# PE O-33:1

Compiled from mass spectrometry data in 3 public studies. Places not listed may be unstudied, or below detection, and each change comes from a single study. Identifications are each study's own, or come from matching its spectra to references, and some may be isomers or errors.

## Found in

whole body (Haemonchus contortus)  1 study
MIA PaCa-2 cells (Homo sapiens)  1 study
heart (Mus musculus)  1 study